# Glycine max LOC100778174 (MPN domain-containing protein)

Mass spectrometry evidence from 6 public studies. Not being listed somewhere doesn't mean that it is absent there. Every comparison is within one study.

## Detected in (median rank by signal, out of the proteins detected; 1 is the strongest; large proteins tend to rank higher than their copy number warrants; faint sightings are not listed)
  root — rank 540 of 5500 (1 study)
  radicle — rank 520 of 3100 (1 study)
  miso (microbial community with Glycine max) — rank 420 of 1200 (1 study)
  tofu — rank 660 of 1300 (1 study)
  alternative protein food — rank 1800 of 4300 (1 study)
  leaf — rank 2100 of 4500 (2 studies, 1100 to 3100)